## ZSCAN2 Zinc finger and SCAN domain-containing protein 2, Homo sapiens [Q7Z7L9]

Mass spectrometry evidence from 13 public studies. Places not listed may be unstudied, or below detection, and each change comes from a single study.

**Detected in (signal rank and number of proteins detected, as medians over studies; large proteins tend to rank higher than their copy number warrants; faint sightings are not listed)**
  embryonic stem cells	no. 2700 of 6900 (1 study)
  germinal vesicle oocytes	no. 2700 of 6000 (1 study)
  2-cell embryo	no. 3000 of 6100 (1 study)
  melanoma	no. 3600 of 7300 (1 study)
  D283 Med cells	no. 4500 of 9600 (1 study)
  induced pluripotent stem cells	no. 5100 of 8000 (1 study)
  cerebral organoids	no. 5300 of 7800 (1 study)

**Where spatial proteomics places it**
  nucleus	iNeurons

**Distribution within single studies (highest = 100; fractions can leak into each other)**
  Kasumi-9 cells 100, COG-LL-355h cells 86, COG-LL-402h cells 86, KARPAS-45 cells 82, down to COG-LL-356h cells 16

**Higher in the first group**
  polychromatophilic stage vs late basophilic stage, in FACS-sorted erythroid cells from in vitro differentiation of human CD34+ hematopoietic stem and progenitor cells: 2x (n=4)
  MG132 vs DMSO in complete medium, in human HEK293T cells: 1.6x (n=4)
  retinoic acid then retinoic acid plus TPA in 10% FBS for 6 days vs undifferentiated, in human SH-SY5Y neuroblastoma cells: 1.6x (n=3)

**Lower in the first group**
  ancestral SARS-CoV-2 (3 days) vs not infected, in human Calu-3 lung adenocarcinoma cells: 1.3x (n=3)
  2% DMSO vs N2B27 medium without DMSO, in human naive pluripotent stem cells differentiated in 2D culture toward trophectoderm: 2.7x